**LPU83_4182, Putative conserved protein, Rhizobium favelukesii**

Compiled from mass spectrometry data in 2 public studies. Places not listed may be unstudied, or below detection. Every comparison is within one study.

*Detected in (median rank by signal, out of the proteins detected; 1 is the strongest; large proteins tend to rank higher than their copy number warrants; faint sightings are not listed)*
* cultured cells  no. 420 of 3300 (1 study)

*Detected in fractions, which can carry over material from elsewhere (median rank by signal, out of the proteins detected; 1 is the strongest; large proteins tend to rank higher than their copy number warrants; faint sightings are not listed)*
* cultured cells, culture medium  no. 89 of 1000 (1 study)
* cultured cells, membranes  no. 320 of 2800 (1 study)
* cultured cells, cytosol  no. 400 of 1800 (1 study)